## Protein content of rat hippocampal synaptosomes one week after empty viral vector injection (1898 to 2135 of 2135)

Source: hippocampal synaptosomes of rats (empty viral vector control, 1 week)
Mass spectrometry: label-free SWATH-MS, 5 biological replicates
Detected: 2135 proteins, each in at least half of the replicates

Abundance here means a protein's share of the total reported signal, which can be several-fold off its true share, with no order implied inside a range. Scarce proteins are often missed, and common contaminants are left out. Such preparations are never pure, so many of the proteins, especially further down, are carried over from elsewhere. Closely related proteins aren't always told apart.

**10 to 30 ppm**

| symbol | protein |
| --- | --- |
| A0A0G2K5D5 |  |
| A0A0G2K613 |  |
| A0A0G2KA61 |  |
| A0A0U1RRS2 |  |
| Abce1 | ATP binding cassette subfamily E member 1 |
| Ablim2 | Actin-binding LIM protein 2 |
| Acaa1b | 3-ketoacyl-CoA thiolase B, peroxisomal |
| Acss2 | Propionate--CoA ligase |
| Actn4 | Actinin alpha 4 |
| Adcy2 | Adenylate cyclase type 2 |
| Adh5 | Alcohol dehydrogenase class-3 |
| Adissp | Adipose-secreted signaling protein |
| Ahcyl2 | Adenosylhomocysteinase-like 2 |
| Ajm1 | Apical junction component 1 homolog |
| Anp32b | Acidic leucine-rich nuclear phosphoprotein 32 family member B |
| Anxa1 | Annexin A1 |
| Appl2 | DCC-interacting protein 13-beta |
| Arhgap39 | Rho GTPase-activating protein 39 |
| Armc8 | Armadillo repeat-containing protein 8 |
| Asphd2 | Aspartate beta-hydroxylase domain-containing protein 2 |
| Ass1 | Argininosuccinate synthase |
| Atpaf2 | ATP synthase mitochondrial F1 complex assembly factor 2 |
| Atxn2l | Atxn2l protein |
| B2RYF6 |  |
| Brinp2 | BMP/retinoic acid-inducible neural-specific protein 2 |
| C19h1orf198 | Similar to human chromosome 1 open reading frame 198 |
| Ca1 | Carbonic anhydrase 1 |
| Calu | Calumenin |
| Ccdc177 | Coiled-coil domain containing 177 |
| Ccdc47 | PAT complex subunit CCDC47 |
| Chp1 | Calcineurin B homologous protein 1 |
| Clic4 | Chloride intracellular channel protein |
| Cnbp | CCHC-type zinc finger nucleic acid binding protein |
| Cnpy3 | Protein canopy homolog 3 |
| Coq7 | NADPH-dependent 3-demethoxyubiquinone 3-hydroxylase, mitochondrial |
| Coq8a | Atypical kinase COQ8A, mitochondrial |
| Coq8b | Atypical kinase COQ8B, mitochondrial |
| Cpne5 | Copine-5 |
| Cpox | Oxygen-dependent coproporphyrinogen-III oxidase, mitochondrial |
| Cryl1 | Lambda-crystallin homolog |
| Csde1 | Cold shock domain-containing protein E1 |
| D3ZC84 |  |
| Dap3 | Small ribosomal subunit protein mS29 |
| Ddrgk1 | DDRGK domain-containing protein 1 |
| Dhrs7 | Dehydrogenase/reductase 7 |
| Dmd | Dystrophin |
| Dnajb2 | LOC689593 protein |
| Dnajb4 | DnaJ heat shock protein family (Hsp40) member B4 |
| Dnajc13 | DnaJ heat shock protein family (Hsp40) member C13 |
| Dock4 | Dedicator of cytokinesis 4 |
| Ecpas | Ecm29 proteasome adaptor and scaffold |
| Eif3h | Eukaryotic translation initiation factor 3 subunit H |
| Eif4g3 | Eukaryotic translation initiation factor 4 gamma, 3 |
| Erlec1 | Endoplasmic reticulum lectin |
| Exd2 | Exonuclease 3'-5' domain-containing protein 2 |
| F1LMS1 |  |
| F1M0J7 |  |
| F1MAA2 |  |
| Fam131b | Family with sequence similarity 131, member B |
| Fam234b | Protein FAM234B |
| Fam98a | Protein FAM98A |
| Ferry3 | FERRY endosomal RAB5 effector complex subunit 3 |
| Flii | Protein flightless-1 homolog |
| Fmnl1 | Formin-like 1 |
| Fmr1 | Fragile X messenger ribonucleoprotein 1 |
| Fxr2 | Fxr2 protein |
| G2 | RIKEN cDNA D430041D05 gene like |
| G3V9D1 |  |
| Gaa | Lysosomal alpha-glucosidase |
| Gabra1 | Gamma-aminobutyric acid receptor subunit alpha-1 |
| Gabrb2 | Gamma-aminobutyric acid receptor subunit beta-2 |
| Gal3st3 | Galactose-3-O-sulfotransferase 3 |
| Galc | Galactocerebrosidase |
| Gatm | Glycine amidinotransferase |
| GLTP | Glycolipid transfer protein |
| Gpt | Alanine aminotransferase 1 |
| Grid1 | Glutamate receptor ionotropic, delta-1 |
| Grik2 | Glutamate receptor ionotropic, kainate 2 |
| Gripap1 | GRIP1-associated protein 1 |
| Grm7 | Metabotropic glutamate receptor 7 |
| Gtpbp1 | GTP-binding protein 1 |
| Hccs | Holocytochrome c-type synthase |
| Hdac11 | Histone deacetylase 11 |
| Hdac6 | Protein deacetylase HDAC6 |
| Hectd3 | E3 ubiquitin-protein ligase HECTD3 |
| Hsd17b8 | (3R)-3-hydroxyacyl-CoA dehydrogenase |
| Iah1 | Isoamyl acetate-hydrolyzing esterase 1 homolog |
| Ildr2 | Immunoglobulin-like domain containing receptor 2 |
| Iqgap2 | IQ motif containing GTPase activating protein 2 |
| Irgm | Immunity-related GTPase family M protein |
| Isoc1 | Isochorismatase domain-containing protein 1 |
| Itga6 | Integrin subunit alpha 6 |
| Itgb8 | Integrin beta |
| Itih3 | Inter-alpha-trypsin inhibitor heavy chain H3 |
| Kiaa1549 | KIAA1549 homolog |
| Kidins220 | Kinase D-interacting substrate of 220 kDa |
| Kif1a | Kinesin-like protein KIF1A |
| Kifap3 | Kinesin-associated protein 3 |
| Kpna4 | Importin subunit alpha |
| Lars2 | leucine--tRNA ligase |
| Lcp1 | Lymphocyte cytosolic protein 1 |
| Lss | Terpene cyclase/mutase family member |
| Lypla1 | Acyl-protein thioesterase 1 |
| M0R809 |  |
| M0R919 |  |
| M0RDR2 |  |
| Man2c1 | Alpha-mannosidase 2C1 |
| Mapk8ip3 | C-Jun-amino-terminal kinase-interacting protein 3 |
| Mark4 | non-specific serine/threonine protein kinase |
| Mars2 | Methionine--tRNA ligase, mitochondrial |
| Mios | Meiosis regulator for oocyte development |
| Mlycd | Malonyl-CoA decarboxylase, mitochondrial |
| Mri1 | Methylthioribose-1-phosphate isomerase |
| Mrpl1 | Large ribosomal subunit protein uL1m |
| Mrpl49 | Large ribosomal subunit protein mL49 |
| Mrps2 | Mitochondrial ribosomal protein S2 |
| Msi2 | Musashi RNA-binding protein 2 |
| Msn | Moesin |
| Mtor | Serine/threonine-protein kinase mTOR |
| Nans | N-acetylneuraminate-9-phosphate synthase |
| Ndel1 | Nuclear distribution protein nudE-like 1 |
| Ndufaf6 | NADH dehydrogenase (ubiquinone) complex I, assembly factor 6 |
| Neo1 | Neogenin |
| Nf1 | Neurofibromin |
| Nisch | Nischarin |
| Nono | Non-POU domain-containing octamer-binding protein |
| Nos1 | Nitric oxide synthase |
| Nploc4 | Nuclear protein localization protein 4 homolog |
| Nt5c2 | Cytosolic purine 5'-nucleotidase |
| Ntpcr | Nucleoside-triphosphatase, cancer-related |
| Ocrl | phosphoinositide 5-phosphatase |
| Osbpl1a | Oxysterol-binding protein |
| Osbpl8 | Oxysterol-binding protein |
| Pacs2 | Phosphofurin acidic cluster sorting protein 2 |
| Palm3 | Paralemmin 3 |
| Pam16 | Presequence translocase associated motor 16 |
| Pbxip1 | Pre-B-cell leukemia transcription factor-interacting protein 1 |
| Pcsk1n | Proprotein convertase subtilisin/kexin type 1 inhibitor |
| Phkb | Phosphorylase b kinase regulatory subunit |
| Pip4k2c | Phosphatidylinositol 5-phosphate 4-kinase type-2 gamma |
| Pisd | Phosphatidylserine decarboxylase proenzyme, mitochondrial |
| Plch2 | Phosphoinositide phospholipase C |
| Plcl1 | Inactive phospholipase C-like protein 1 |
| Pnma8b | PNMA family member 8B |
| Pnpo | Pyridoxine-5'-phosphate oxidase |
| Ppm1a | Protein phosphatase 1A |
| Ppp2cb | Serine/threonine-protein phosphatase 2A catalytic subunit beta isoform |
| Ppp2r5a | Serine/threonine-protein phosphatase 2A 56 kDa regulatory subunit |
| Prkag2 | Protein kinase AMP-activated non-catalytic subunit gamma 2 |
| Prmt5 | Protein arginine N-methyltransferase 5 |
| Prpsap2 | Phosphoribosyl pyrophosphate synthase-associated protein 2 |
| Psme1 | Proteasome activator complex subunit 1 |
| Ptgr2 | Prostaglandin reductase 2 |
| Ptk2 | Focal adhesion kinase 1 |
| Ptpn23 | Tyrosine-protein phosphatase non-receptor type 23 |
| Q3B8R7 |  |
| Q6AY58 |  |
| Q6P685 |  |
| Qars1 | Glutamine--tRNA ligase |
| Rab11fip2 | Rab11 family-interacting protein 2 |
| Rab3gap2 | RAB3 GTPase activating non-catalytic protein subunit 2 |
| Rabgap1 | RAB GTPase activating protein 1 |
| Rap1gap | Rap1 GTPase-activating protein |
| Rdh13 | NADP-retinol dehydrogenase |
| Rraga | Ras-related GTP-binding protein A |
| Ryr2 | Ryanodine receptor 2 |
| Scg2 | Secretogranin-2 |
| Scpep1 | Retinoid-inducible serine carboxypeptidase |
| Sec24b | SEC24 homolog B, COPII coat complex component |
| Sec62 | Translocation protein SEC62 |
| Sh3glb1 | Endophilin-B1 |
| Skic8 | Superkiller complex protein 8 |
| Slc25a42 | Mitochondrial coenzyme A transporter SLC25A42 |
| Slc4a8 | Electroneutral sodium bicarbonate exchanger 1 |
| Sorbs1 | Sorbin and SH3 domain containing 1 |
| Spryd7 | SPRY domain-containing protein 7 |
| Srgap2 | SLIT-ROBO Rho GTPase-activating protein 2 |
| Srp19 | Signal recognition particle 19 kDa protein |
| Srp54 | Signal recognition particle subunit SRP54 |
| Stk39 | STE20/SPS1-related proline-alanine-rich protein kinase |
| Surf4 | Surfeit locus protein 1 |
| Tbc1d15 | TBC1 domain family, member 15 |
| Tmed2 | Transmembrane emp24 domain-containing protein 2 |
| Tom1 | Target of myb1 homolog (Chicken) |
| Trappc14 | Trafficking protein particle complex subunit 14 |
| Trappc2l | Trafficking protein particle complex subunit 2-like protein |
| Ttc19 | Tetratricopeptide repeat protein 19, mitochondrial |
| Tubgcp3 | Tubulin gamma complex component 3 |
| Ube4a | Ubiquitin conjugation factor E4 |
| Ubxn6 | UBX domain protein 6 |
| Ugt8 | 2-hydroxyacylsphingosine 1-beta-galactosyltransferase |
| Unc13a | Unc-13 homolog A |
| Vps33a | Vacuolar protein sorting-associated protein 33A |
| Vps33b | Vacuolar protein sorting-associated protein 33B |
| Washc5 | WASH complex subunit 5 |
| Wdr11 | WD repeat domain 11 |
| Yme1l1 | YME1-like 1 ATPase |
| Zc3h15 | Zinc finger CCCH domain-containing protein 15 |
| Zyg11b | Zyg-11 family member B, cell cycle regulator |

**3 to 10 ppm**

| gene | description |
| --- | --- |
| Abhd17b | Alpha/beta hydrolase domain-containing protein 17B |
| Anxa2 | Annexin A2 |
| Arhgap32 | Rho GTPase activating protein 32 |
| Ccdc93 | Coiled-coil domain-containing protein 93 |
| Cnot1 | CCR4-NOT transcription complex, subunit 1 |
| Copg1 | Coatomer subunit gamma-1 |
| Cse1l | Exportin-2 |
| Cyld | Ubiquitin carboxyl-terminal hydrolase CYLD |
| Disp2 | Protein dispatched homolog 2 |
| Dnajb12 | DnaJ (Hsp40) homolog, subfamily B, member 12 |
| Dnajc16 | DnaJ homolog subfamily C member 16 |
| Eif2a | Eukaryotic translation initiation factor 2A |
| Ephb2 | receptor protein-tyrosine kinase |
| F1LRJ0 |  |
| Fnta | Protein farnesyltransferase/geranylgeranyltransferase type-1 subunit alpha |
| Fxr1 | FMR1 autosomal homolog 1 |
| Gnpat | Dihydroxyacetone phosphate acyltransferase |
| Golph3 | Golgi phosphoprotein 3 |
| Kcnip2 | A-type potassium channel modulatory protein KCNIP2 |
| Kcnip4 | Kv channel-interacting protein 4 |
| Kndc1 | Kinase non-catalytic C-lobe domain-containing protein 1 |
| Mrps30 | Mitochondrial ribosomal protein S30 |
| Mtmr12 | Myotubularin-related protein 12 |
| Pank4 | 4'-phosphopantetheine phosphatase |
| Pgbd5 | PiggyBac transposable element derived 5 |
| Pgp | Glycerol-3-phosphate phosphatase |
| Pir | Pirin |
| Ppm1f | Protein phosphatase 1F |
| Ppox | Amine oxidase |
| Prune1 | Exopolyphosphatase PRUNE1 |
| Rasgef1a | RasGEF domain family, member 1A |
| Rgs6 | Regulator of G-protein signaling 6 |
| Slc4a3 | Anion exchange protein |
| Sqor | Sulfide:quinone oxidoreductase, mitochondrial |
| Tln2 | Talin 2 |
| Tmem143 | Transmembrane protein 143 |
| Tnpo2 | Transportin 2 |
| Vps37b | VPS37B subunit of ESCRT-I |
| Ybx1 | Y box binding protein 1 |